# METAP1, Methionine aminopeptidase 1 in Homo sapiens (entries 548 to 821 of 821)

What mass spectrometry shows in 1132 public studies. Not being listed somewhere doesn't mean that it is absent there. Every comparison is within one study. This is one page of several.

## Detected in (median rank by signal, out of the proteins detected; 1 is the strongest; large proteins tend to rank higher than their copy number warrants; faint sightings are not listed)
  urinary bladder | #2100 of 4600 (1 study)
  Expi293F cells | #1800 of 3400 (1 study)
  KURAMOCHI cells | #2200 of 5100 (1 study)
  pleura | #2400 of 5500 (1 study)
  A1847 cells | #2100 of 4400 (1 study)
  bladder cancer cell lines | #2200 of 4900 (1 study)
  C3A cells | #1900 of 3400 (1 study)
  NCI-H838 cells | #1800 of 3100 (1 study)
  brain microvascular endothelial cells | #2300 of 5300 (3 studies, 1900 to 2700)
  peripheral blood mononuclear cells | #2500 of 6100 (4 studies, 1500 to 3900)
  LM3 cells | #2300 of 5300 (1 study)
  SNU-387 cells | #2500 of 6300 (2 studies, 1700 to 3400)
  MUTZ-3 cells | #2100 of 4200 (1 study)
  iPSC-derived neuronal cells | #2800 of 7600 (1 study)
  monocyte-derived macrophages | #2400 of 5700 (6 studies, 1700 to 3000)
  melanoma | #2800 of 7300 (3 studies, 2700 to 3000)
  PeTa cells | #2000 of 3700 (1 study)
  lung tumor | #2200 of 4700 (5 studies, 1100 to 3700)
  interventricular septum | #2400 of 5400 (1 study)
  HGEK-16 gingival keratinocytes (Homo sapiens with Aggregatibacter aphrophilus) | #1900 of 3300 (1 study)
  brown adipocytes | #1800 of 3100 (1 study)
  RMG-1 cells | #1600 of 2500 (1 study)
  myocardium | #1700 of 2800 (1 study)
  Patu-T cells | #1700 of 2800 (1 study)
  low-density neutrophils | #1800 of 3200 (1 study)
  stem cell-derived cerebral organoids | #2400 of 5600 (1 study)
  skeletal muscle myotubes | #1900 of 3400 (2 studies, 1700 to 2100)
  HCT-15 cells | #2500 of 5900 (2 studies, 2300 to 2700)
  metastatic pancreatic ductal adenocarcinoma tumor | #2700 of 7000 (1 study)
  urothelial tumoroids | #2000 of 3800 (1 study)
  COR-L24 cells | #3000 of 8500 (1 study)
  thoracic aorta | #2700 of 6800 (1 study)
  cytotrophoblast progenitor cells | #1800 of 2900 (1 study)
  Huh-7 Lunet cells | #1700 of 2700 (1 study)
  HGEK-16 gingival keratinocytes | #1800 of 3100 (1 study)
  urine | #1600 of 2300 (1 study)
  BEAS-2B cells | #1700 of 2500 (3 studies, 430 to 2000)
  iPSC-derived podocytes | #1900 of 3400 (1 study)
  mesangial cells | #2700 of 6800 (1 study)
  LGG275 astrocytoma cells | #2400 of 5300 (1 study)
  SW620 cells | #2700 of 6700 (4 studies, 1200 to 3100)
  SK-N-BE(2) cells | #2700 of 6600 (2 studies, 1700 to 3700)
  transplanted colon organoids | #2300 of 4700 (1 study)
  bile duct | #2300 of 4600 (1 study)
  skin | #2200 of 4200 (6 studies, 1800 to 3600)
  LNCaP AI cells | #2700 of 6700 (1 study)
  heart | #2200 of 4200 (3 studies, 1700 to 3100)
  SK-HEP-1 cells | #2100 of 3600 (1 study)
  subcutaneous adipose tissue | #2100 of 3900 (1 study)
  paraganglioma | #2000 of 3500 (1 study)
  coronary artery smooth muscle cells | #2000 of 3600 (2 studies, 1800 to 2300)
  WaGa cells (Homo sapiens with Merkel cell polyomavirus) | #2200 of 4200 (1 study)
  MKL-1 cells (Homo sapiens with Merkel cell polyomavirus) | #2200 of 3900 (1 study)
  tear fluid | #1900 of 3100 (4 studies, 1500 to 2200)
  BE(2)-C cells | #2600 of 5400 (2 studies, 1900 to 3200)
  medulloblastoma | #3000 of 7700 (2 studies, 1800 to 4300)
  left ventricle | #2500 of 5000 (5 studies, 1900 to 2700)
  HSC-6 cells | #2000 of 3200 (1 study)
  teratoma | #2000 of 3400 (1 study)
  MDA-MB-415 cells | #2200 of 4000 (1 study)
  ovarian clear cell carcinoma cells | #2800 of 6100 (1 study)
  DAOY cells | #2700 of 5900 (2 studies, 2700 to 2800)
  neutrophils | #2300 of 4000 (2 studies, 1900 to 2600)
  SW480 and SW620 cells | #2200 of 3700 (1 study)
  colon | #2400 of 4400 (6 studies, 1700 to 3000)
  mature monocyte-derived dendritic cells (Homo sapiens with human herpesvirus 2) | #2200 of 3800 (1 study)
  femoral artery | #2200 of 3600 (1 study)
  BT-20 cells | #2800 of 6000 (2 studies, 2600 to 3000)
  intermediate monocytes | #2300 of 4100 (1 study)
  stem cell-derived islets | #2500 of 4700 (1 study)
  H4 neuroglioma cells | #2100 of 3500 (1 study)
  cortical organoids | #2500 of 4700 (2 studies, 2100 to 2800)
  2-cell embryo | #2800 of 6100 (1 study)
  soleus muscle | #2200 of 3600 (1 study)
  MRC-5 cells | #2500 of 4700 (2 studies, 2100 to 2900)
  mature monocyte-derived dendritic cells (Homo sapiens with human herpesvirus 1) | #2300 of 3800 (1 study)
  MRC-5 cells (Homo sapiens with Simian adenovirus Y25 with Severe acute respiratory syndrome coronavirus 2) | #2800 of 5900 (1 study)
  craniopharyngioma | #2200 of 3600 (1 study)
  temporal artery | #2400 of 4200 (1 study)
  pancreatic tumor epithelium | #2100 of 3200 (1 study)
  451Lu cells | #2300 of 4000 (1 study)
  ES-2 cells | #2600 of 4800 (1 study)
  pelvis | #2700 of 5400 (1 study)
  SeAx cells | #2200 of 3500 (1 study)
  blood neutrophils | #2500 of 4400 (4 studies, 1800 to 3100)
  patient-derived glioblastoma cells | #2400 of 4100 (1 study)
  pancreatic islets | #2400 of 4100 (2 studies, 2300 to 2600)
  retinal pigment epithelium | #3200 of 7100 (1 study)
  frontal cortex | #2800 of 5100 (2 studies, 2000 to 3500)
  pheochromocytoma cells | #2300 of 3600 (1 study)
  pancreas | #3000 of 6200 (3 studies, 3000 to 3600)
  CD3+ T cells | #2200 of 3100 (1 study)
  hepatocyte spheroids | #2200 of 3200 (1 study)
  iPSC-derived macrophages | #3300 of 7200 (2 studies)
  intestinal organoid monolayers (Homo sapiens with microbial community) | #3100 of 6300 (1 study)
  dermal microvascular endothelial cells | #3200 of 6700 (2 studies, 2900 to 3500)
  3D bone model | #2300 of 3300 (1 study)
  articular chondrocytes | #3300 of 7200 (1 study)
  vertebra | #3000 of 5700 (1 study)
  colorectal adenoma | #2900 of 5200 (2 studies, 2500 to 3200)
  liver | #2800 of 4900 (15 studies, middle half 2200 to 3000)
  OMM2.3 cells | #2300 of 3300 (1 study)
  iPSC-derived midbrain dopaminergic neurons | #3300 of 6800 (2 studies, 2900 to 3700)
  tonsil | #2900 of 5000 (1 study)
  hepatocytes | #2700 of 4500 (3 studies, 2000 to 3100)
  aortic smooth muscle cells | #3000 of 5300 (1 study)
  kidney cortex | #2800 of 4600 (2 studies, 2100 to 3500)
  EA.hy926 cells | #3700 of 7900 (2 studies, 2000 to 5300)
  ChiPS4 cells | #2600 of 3900 (1 study)
  neuroblastoma cells | #2600 of 3800 (1 study)
  high-grade glioma | #2900 of 4600 (1 study)
  OVSAHO cells | #3000 of 5000 (1 study)
  endometrium | #2700 of 4000 (1 study)
  jejunal enterocytes | #3300 of 6200 (1 study)
  nasal epithelium ALI culture | #2800 of 4300 (1 study)
  T47D cells | #3100 of 5300 (4 studies, 2400 to 3700)
  HCC1937 cells | #2700 of 4100 (1 study)
  CD4+ CAR-T cells | #3100 of 5100 (1 study)
  dermal lymphatic endothelial cells | #2900 of 4600 (1 study)
  germinal vesicle oocytes | #3300 of 6000 (1 study)
  thyroid gland | #2800 of 4100 (2 studies, 2700 to 2900)
  breast tumor | #3000 of 4900 (3 studies, 1900 to 3800)
  skin-derived mast cells | #2800 of 4100 (1 study)
  hippocampus | #2800 of 4100 (1 study)
  breast | #3500 of 6600 (2 studies, 2800 to 4300)
  occipital artery | #2800 of 4200 (1 study)
  patient-derived tumoroids | #3600 of 6600 (1 study)
  iPSC-derived cardioids | #3000 of 4600 (1 study)
  pancreatic neuroendocrine neoplasm | #3700 of 7000 (1 study)
  nasal epithelium ALI culture (Homo sapiens with Severe acute respiratory syndrome coronavirus 2) | #2900 of 4300 (1 study)
  skull | #3200 of 5100 (1 study)
  anterior lens capsule | #3400 of 5500 (1 study)
  synovial membrane | #3800 of 7000 (1 study)
  dentate gyrus | #3200 of 4900 (1 study)
  hippocampal graft (Homo sapiens with Mus musculus) | #4000 of 7600 (1 study)
  CaOV3 cells | #3300 of 5000 (1 study)
  pelvis bone marrow | #3500 of 5500 (1 study)
  medulloblastoma tumor | #4400 of 8300 (1 study)
  white matter | #4000 of 6900 (1 study)
  differentiated neural progenitor cells | #3700 of 5900 (1 study)
  liver spheroids | #3800 of 5900 (1 study)
  testis | #3700 of 5700 (1 study)
  adrenal gland | #4000 of 6300 (1 study)
  exocrine pancreas | #4200 of 6700 (1 study)
  vertebra bone marrow | #3800 of 5400 (1 study)
  MDA-MB-231-LM2 cells | #3900 of 5600 (1 study)
  prefrontal cortex | #4800 of 8500 (1 study)
  valve interstitial cells | #5000 of 7600 (1 study)

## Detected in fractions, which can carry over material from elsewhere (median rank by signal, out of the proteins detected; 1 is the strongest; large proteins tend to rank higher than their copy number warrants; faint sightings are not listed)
  naive pluripotent stem cells, chromatin | #700 of 5600 (1 study)
  HEK293F cells, sucrose cushion pellet | #430 of 2000 (1 study)
  U2OS cells, chromatin | #610 of 3600 (2 studies, 520 to 700)
  fibroblasts, organelles (Homo sapiens with Murine respirovirus) | #890 of 6700 (1 study)
  seminal plasma, extracellular vesicles | #540 of 2200 (1 study)
  HCT116 cells, nucleus | #680 of 3500 (3 studies, 260 to 900)
  HEK293 cells, Sarkosyl-soluble fraction | #670 of 3300 (1 study)
  fibroblasts, organelles | #960 of 6700 (1 study)
  HEK293 cells, nucleoplasm | #820 of 4000 (1 study)
  RPE1 cells, chromatin | #890 of 4600 (1 study)
  HCT116 cells, cytoplasm | #760 of 3200 (1 study)
  HAP1 cells, nucleus | #680 of 2400 (1 study)
  HEK293 cells, cytosol | #820 of 3500 (1 study)
  IMR-90 cells, soluble fraction | #1200 of 7100 (1 study)
  engineered vascular tissue, ECM-enriched extract (guanidine) | #1300 of 7800 (1 study)
  HEK293 cells, chromatin | #1000 of 4500 (1 study)
  pancreatic ductal adenocarcinoma cells, secretome | #860 of 3100 (1 study)
  HEK293T cells, microsomes | #1400 of 6400 (1 study)
  fibroblasts, nucleus (Homo sapiens with Murine respirovirus) | #1400 of 6600 (1 study)
  Jurkat cells, extracellular vesicles | #1200 of 4600 (1 study)
  NGP cells, plasma membrane | #1300 of 5500 (1 study)
  LS1034 cells, culture medium | #1400 of 5700 (1 study)
  fibroblasts, nucleus | #1500 of 6600 (1 study)
  iPSC-derived cardiac fibroblast matrix, decellularized extracellular matrix | #1500 of 5700 (1 study)
  engineered vascular tissue, soluble extract | #1900 of 8100 (1 study)
  HEK293F cells, cytoplasm | #1600 of 5700 (1 study)
  fibroblasts, cytosol | #1800 of 6100 (1 study)

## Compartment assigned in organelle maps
  nucleus (UniProt gives cytoplasm) | U2OS cells, THP-1 cells

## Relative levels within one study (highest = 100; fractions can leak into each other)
  autonomic ganglia cancer cell lines 100, haematopoietic and lymphoid cancer cell lines 99, endometrium cancer cell lines 77, bone cancer cell lines 71, down to central nervous system cancer cell lines 37
  EOL-1 cells 100, SKM-1 cells 98, PL-21 cells 97, OCI-AML3 cells 95, down to KG-1 cells 49
  SH-4 cells 100, A375 cells 71, RPMI-7951 cells 56, SK-MEL-1 cells 39, down to SK-MEL-3 cells 32
  SU.86.86 cells 100, KYSE-270 cells 77, TT cells 55, COR-L24 cells 31
  U2OS cells 100, RPE1 cells 82, HCT116 cells 74, HEK293T cells 37
  HLE cells 100, HLF cells 92, PLC/PRF/5 cells 85, HuH-1 cells 74, down to SNU-387 cells 34
  BLM cells 100, LPS141 cells 75, SK-MEL-147 cells 69, Jurkat cells 65, down to NCI-H2030 cells 39
  PANC-1 cells 100, SW1990 cells 85, Panc 10.05 cells 85, AsPC-1 cells 70, down to MIA PaCa-2 cells 40
  HLE cells 100, HLF cells 91, PLC/PRF/5 cells 85, HuH-1 cells 75, down to SNU-387 cells 34
  pancreatic stellate cells 100, PANC-1 and stellate cell co-culture 52, PANC-1 cells 43
  JHOC-5 cells 100, NIH:OVCAR-3 cells 96, KURAMOCHI cells 72, SK-OV-3 cells 71, down to CaOV3 cells 36
  fractions of neural stem cells: nucleus 100, whole 36, cytosol 31
  fractions of HEK293T cells: microsomes 100, whole 95, REEP5-positive ER membrane vesicles 51

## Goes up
  triple-negative breast tumor vs matched adjacent non-tumor tissue, in surgically resected breast tissue from patients with triple-negative breast cancer: 1.5x (n=9)
  cortical organoids (BrainPhys medium) vs undifferentiated iPSCs, in 10-week cortical organoids differentiated from human induced pluripotent stem cells vs human induced pluripotent stem cells (UCLiOO017-A-1 line): 1.8x (n=3)
  day 60 vs day 5 of maturation, cTnC D65A mutant, in human iPSC-derived cardiomyocytes: 2.5x (n=3)
  chronic BRAF-inhibitor resistant vs parental, both DMSO-treated, in human K029A melanoma cells: 1.6x (n=3)
  lung tumor vs normal tumor-adjacent tissue, in lung tissue of non-small cell lung cancer patients: 1.6x (n=25)
  radioresistant OE33R vs parental radiosensitive OE33P, in human OE33 oesophageal adenocarcinoma cells: 1.9x (n=4)
  day 59 duct-like organoids vs day 13 pancreatic progenitors, in pancreatic cells differentiated in vitro from human embryonic stem cell line HUES8: 1.6x (n=3)
  48 h after enzymatic dissociation vs undissociated monolayer, in human induced pluripotent stem cell-derived retinal pigment epithelium monolayers: 1.8x (n=3)
  reconditioning with whole blood vs decellularized, in tissue-engineered human veins: 2.3x (n=15)

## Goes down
  osteogenic induction for 14 days vs growth medium (day 0), mock control cells, in human ASC/TERT1 adipose-derived mesenchymal stem cells carrying an empty vector: 1.6x (n=3)
  FBL knockdown vs scrambled control, 96 h, in cultured human cells: 1.4x (n=3)
  invasive carcinoma vs FOXJ1-negative epithelium, in laser-microdissected epithelial cells from human fallopian tube lesions and high-grade serous carcinoma: 1.5x (n=6)
  cerebral amyloid angiopathy vs non-demented controls (Braak 0-3), in frontal cortex tissue homogenates from human donors: 2x (n=5)
  CSC-enriched spheroids in serum-free 3D culture vs adherent parental cells in serum-containing medium, in human HCT116 colorectal cancer cells: 1.6x (n=3)
  day 12 of hepatogenic differentiation vs day 0 undifferentiated, in human induced pluripotent stem cells undergoing hepatogenic differentiation: 2.3x (n=4)
  day 12 of HC3X differentiation vs day 0 undifferentiated, in human induced pluripotent stem cells undergoing hepatogenic differentiation: 2.6x (n=4)
  day 20 of HC3X differentiation vs day 0 undifferentiated, in human induced pluripotent stem cells undergoing hepatogenic differentiation: 3.6x (n=4)
  Ngn2-induced neurons (18 days) vs hiPSCs, in human hiPSC-derived Ngn2-induced neurons vs human hiPSCs: 2.7x (n=2)
  day 4 vs day 0 of neuronal differentiation, in H9 human embryonic stem cells differentiating into induced neurons by NGN2 induction: 1.6x (n=2)
  day 6 vs day 0 of neuronal differentiation, in H9 human embryonic stem cells differentiating into induced neurons by NGN2 induction: 1.9x (n=2)
  day 8 vs day 0 of neuronal differentiation, in H9 human embryonic stem cells differentiating into induced neurons by NGN2 induction: 2x (n=2)
  day 10 vs day 0 of neuronal differentiation, in H9 human embryonic stem cells differentiating into induced neurons by NGN2 induction: 1.9x (n=2)
  day 12 vs day 0 of neuronal differentiation, in H9 human embryonic stem cells differentiating into induced neurons by NGN2 induction: 1.9x (n=2)
  9 days of differentiation vs undifferentiated iPSCs, in human iPSC-derived NGN2-induced glial-free excitatory neurons (igNeurons) differentiated from iPSCs: 2.8x (n=3)
  day 40 neurons vs undifferentiated iPSCs, in human iPSC-derived NGN2-induced glial-free excitatory neurons (igNeurons) differentiated from iPSCs: 5.7x (n=3)
  day 7 of neuronal induction vs undifferentiated iPSCs, in human iPSC-derived cells carrying doxycycline-inducible NGN2, cultured feeder-free: 1.5x (n=3)
  day 14 of neuronal induction vs undifferentiated iPSCs, in human iPSC-derived cells carrying doxycycline-inducible NGN2, cultured feeder-free: 1.6x (n=3)
  day 3 of neuronal differentiation vs undifferentiated iPSCs, in human KOLF2.1J iPSCs differentiated into neurons in culture: 1.6x (n=5)
  day 7 of neuronal differentiation vs undifferentiated iPSCs, in human KOLF2.1J iPSCs differentiated into neurons in culture: 2.6x (n=5)
  day 10 of neuronal differentiation vs undifferentiated iPSCs, in human KOLF2.1J iPSCs differentiated into neurons in culture: 1.7x (n=5)
  day 28 of neuronal differentiation vs undifferentiated iPSCs, in human KOLF2.1J iPSCs differentiated into neurons in culture: 1.7x (n=5)
  day 4 of differentiation vs day 0 iPSCs, in human Ff-I01 iPSCs differentiated into hepatocyte-like cells in 2D culture: 1.3x (n=2)
  day 7 of differentiation vs day 0 iPSCs, in human Ff-I01 iPSCs differentiated into hepatocyte-like cells in 2D culture: 2x (n=3)
  day 9 of differentiation vs day 0 iPSCs, in human Ff-I01 iPSCs differentiated into hepatocyte-like cells in 2D culture: 1.7x (n=3)
  day 11 of differentiation vs day 0 iPSCs, in human Ff-I01 iPSCs differentiated into hepatocyte-like cells in 2D culture: 1.7x (n=3); this study has 3 more such comparisons
  basal-out suspension culture vs Matrigel culture, both in differentiation medium for 6 days, in human jejunal enteroids derived from adult stem cells: 1.7x (n=4)
  apical-out suspension culture vs Matrigel culture, both in differentiation medium for 6 days, in human jejunal enteroids derived from adult stem cells: 2.6x (n=4)
  differentiation day 3 (72 h) vs proliferating myoblasts (day -1), in immortalized human KM155C25 skeletal muscle satellite cells: 1.3x (n=3)
  palbociclib (7 days) vs DMSO, in serum-containing medium, in human MDA-MB-231 breast cancer cells: 1.6x (n=2)
  palbociclib (7 days) vs DMSO, serum-free medium for the last 24 h, in human MDA-MB-231 breast cancer cells: 1.4x (n=3)
  palbociclib (7 days) vs DMSO, in serum-free culture medium of human MDA-MB-231 breast cancer cells: 1.4x (n=3)
  100 nM crenolanib vs DMSO control, in extracellular vesicles secreted by human MOLM-14 acute myeloid leukemia cells: 2x (n=3)
  10 nM crenolanib plus 50 nM HPI-1 vs DMSO control, in extracellular vesicles secreted by human MOLM-14 acute myeloid leukemia cells: 1.7x (n=3)
  day 21 neural stem cells vs day 0 iPSCs, in 3D neural stem cell spheroids derived from human SBAD2 iPSCs by neural induction vs human SBAD2 induced pluripotent stem cells: 2.1x (n=5)
  500 nM brequinar (7 days) vs DMSO, in human PaTu-8902 pancreatic cancer cells: 1.4x (n=3)
  5 uM brequinar (7 days) vs DMSO, in human PaTu-8902 pancreatic cancer cells: 1.6x (n=3)
  signet ring carcinoma cells vs non-cancerous epithelial cells, in laser-microdissected cells from formalin-fixed prostate tissue of a patient with signet ring cell carcinoma: 1.8x (n=3)
  day 8 vs day 0 of neuronal induction, 2D culture, in human ReNcell neural stem cells differentiated into neurons: 1.3x (n=2)
  day 18 vs day 0 of neuronal induction, 2D culture, in human ReNcell neural stem cells differentiated into neurons: 1.3x (n=2)
  day 18 vs day 0 of neuronal induction, 3D culture, in human ReNcell neural stem cells differentiated into neurons: 1.3x (n=2)
  FLCN knockout vs FLCN wild-type, in human RPTEC/TERT1 renal proximal tubular epithelial cells: 1.9x (n=3)
  CTCF degradation by IAA (24 h) vs untreated, in human SEM B-cell acute lymphoblastic leukemia cells carrying an auxin-inducible degron on CTCF: 1.8x (n=3)
  CTCF degradation by IAA (48 h) vs untreated, in human SEM B-cell acute lymphoblastic leukemia cells carrying an auxin-inducible degron on CTCF: 2x (n=3)
  retinoic acid (7 days) vs vehicle, in human SH-SY5Y neuroblastoma cells: 1.7x (n=3)
  differentiated vs undifferentiated, wild type, in human SH-SY5Y neuroblastoma cells: 1.5x (n=3)
  2 days after wounding vs 1 day after wounding, in full-thickness skin biopsies from leg wounds of healthy older adults: 1.5x (n=14)
  7 days after wounding vs 1 day after wounding, in full-thickness skin biopsies from leg wounds of healthy older adults: 1.4x (n=14)
  FB23-2 (8 µM, 24 h) vs DMSO, in patient-derived SU-DIPGXIII diffuse midline glioma cells: 2.2x (n=3)
  TNF plus cycloheximide (24 h) vs before treatment, in culture supernatant of human THP-1 cells: 14x (n=4)
  PMA-differentiated M0 macrophages vs undifferentiated THP-1 monocytes, in PMA-differentiated human THP-1 macrophages vs human THP-1 cells: 1.7x (n=3)
  TA shRNA knockdown vs no knockdown, both with doxycycline for 9 days, in human WaGa Merkel cell carcinoma cells: 1.5x (n=3)

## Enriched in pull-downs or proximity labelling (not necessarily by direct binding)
  GST-Spike tail (1237-1273) pull-down vs GST alone, in glutathione-Sepharose pull-downs from human 293T cell lysate: 75x (n=3)
  GST-Spike distal tail (1255-1273) pull-down vs GST alone, in glutathione-Sepharose pull-downs from human 293T cell lysate: 140x (n=3)
  RBM42-APEX2 pull-down vs parental control without APEX2, untreated, in streptavidin pull-downs of biotinylated nuclear proteins from human HCT116 cells: 2.3x (n=3)
  RBM42-APEX2 pull-down vs parental control without APEX2, both etoposide-treated, in streptavidin pull-downs of biotinylated nuclear proteins from human HCT116 cells: 2.5x (n=3)
  APEX2-ULK1 vs APEX2 alone, both with FIP200 siRNA, in APEX2 proximity-labelling streptavidin pull-downs from human HEK293 Flp-In T-REx cells: 2.7x (n=3)
  K57A-Rlig1 pull-down vs bead control, unstressed cells, in pull-downs with recombinant K57A-Rlig1 from lysates of human HEK293 Rlig1-knockout cells vs pull-downs with beads alone from lysates of human HEK293 Rlig1-knockout cells: 3.9x (n=3)
  GFP-TRIB2 pull-down vs GFP alone, in anti-GFP pull-downs from human HEK293T cells transiently expressing GFP-fusion proteins: 10x (n=3)
  Flag-p62 pull-down vs empty vector pull-down, in anti-Flag pull-downs from human HEK293T cells: 41x (n=3)
  anti-SUMO2/3 IP vs control IgG IP, in SENP3 knockout cells, in immunoprecipitates from human U2OS cells: quantified only in KO SUMO2/3 IP (n=3)

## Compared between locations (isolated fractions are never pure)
  nucleus vs cytosol, resting cells, in Homo sapiens CD4+ T cells: 1.9x lower (n=3)
  membrane/organelle fraction vs cytosol, resting cells, in Homo sapiens CD4+ T cells: 1.8x lower (n=3)
  nucleus vs cytoplasm in mock-infected cells, in Homo sapiens cultured cells: 7.4x higher (n=4)
  hepatic stellate cells vs hepatocytes, in Homo sapiens: 8.9x higher (n=3)
  HLE cells vs PH5CH hepatocytes, in Homo sapiens: 1.6x higher (n=3)
  HT-29 cells vs iPSCs, in Homo sapiens: 1.5x higher (n=3)
  HUVECs vs iPSCs, in Homo sapiens: 1.8x lower (n=3)
  KURAMOCHI vs OVSAHO cells, in Homo sapiens: 1.7x higher (n=6)
  KURAMOCHI vs CAOV3 cells, in Homo sapiens: 1.9x higher (n=6)
  liver sinusoidal endothelial cells vs hepatocytes, in Homo sapiens: 5.5x higher (n=3)
  MCF-7 vs HEK293 cells, in Homo sapiens: 1.6x higher (n=3)
  nucleus vs whole cell input, in human neural stem cells: 2.6x higher (n=4)
  nucleus vs cytosol, in human neural stem cells: 3.2x higher (n=4)
  SCC-25 cells vs HSC-6 cells, in Homo sapiens: 1.6x higher (n=3)

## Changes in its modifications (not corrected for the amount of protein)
  K49 acetylation (P53582): HDAC3 knockout with catalytically inactive HDAC3 vs wild type, in human HAP1 cells: 1.4x lower (n=3)